# Protein kinase domain-containing protein (At5g16810) in Arabidopsis thaliana

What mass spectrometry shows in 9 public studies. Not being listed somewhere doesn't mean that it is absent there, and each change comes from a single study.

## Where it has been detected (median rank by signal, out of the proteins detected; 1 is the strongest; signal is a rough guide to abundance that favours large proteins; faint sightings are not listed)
- embryo | no. 360 of 1900 (1 study)
- seed | no. 3000 of 7800 (1 study)
- seedling | no. 2700 of 6100 (3 studies, 2200 to 3500)
- whole plant | no. 3100 of 4600 (1 study)

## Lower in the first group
- leaves of 28-day-old Arabidopsis thaliana plants; pNHP1 line vs wild type: 1.7x (n=3)
- leaves of 28-day-old Arabidopsis thaliana plants; pNHP2 line vs wild type: 1.5x (n=3)
- shoots of 14-day-old Arabidopsis thaliana seedlings grown on MS Gelzan plates; proUBQ10::sfGFP-MfnG (OMY-producing) vs wild type: 1.6x (n=3)
- Arabidopsis thaliana Col-0 plants; nitrogen starvation vs control with nitrogen: 1.8x (n=4)
- Arabidopsis thaliana plants; nitrogen starvation vs control with nitrogen, in atg7 knockout: 9.8x (n=4)
- Arabidopsis thaliana plants; nitrogen starvation vs control with nitrogen, in atg8 nine-gene mutant: 4.5x (n=4)